== Pseudomonas aeruginosa ispA (Geranyltranstransferase) [Q9HWY4] ==

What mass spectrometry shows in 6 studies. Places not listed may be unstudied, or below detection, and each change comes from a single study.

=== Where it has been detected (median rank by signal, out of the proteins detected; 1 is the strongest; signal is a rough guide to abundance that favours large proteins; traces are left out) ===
* cultured cells (Pseudomonas aeruginosa with Pseudomonas phage phiKZ) — rank 1400 of 3300 (1 study)
* cultured cells — rank 2100 of 3800 (6 studies, 1400 to 2400)

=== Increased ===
* Pseudomonas aeruginosa UCBPP-PA14 cells in MOPS minimal medium; nutrient-replete growth vs 48 h nitrogen starvation: 2.5-fold (n=4)